== BT_3629 Lipoprotein in Bacteroides thetaiotaomicron ==

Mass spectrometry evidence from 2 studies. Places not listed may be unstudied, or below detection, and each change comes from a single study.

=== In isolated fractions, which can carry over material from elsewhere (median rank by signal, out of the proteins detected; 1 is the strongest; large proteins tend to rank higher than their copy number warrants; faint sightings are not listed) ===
- cultured cells, membranes	rank 230 of 3200 (1 study)

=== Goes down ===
- egg-white protein vs glucose as sole carbon source, in Bacteroides thetaiotaomicron VPI-5482 cultures in minimal medium: 4.4-fold (n=3)
- mucin vs glucose as sole carbon source, in Bacteroides thetaiotaomicron VPI-5482 cultures in minimal medium: 6.9-fold (n=3)
- soy protein vs glucose as sole carbon source, in Bacteroides thetaiotaomicron VPI-5482 cultures in minimal medium: 4.7-fold (n=3)
- yeast protein vs glucose as sole carbon source, in Bacteroides thetaiotaomicron VPI-5482 cultures in minimal medium: 4.4-fold (n=3)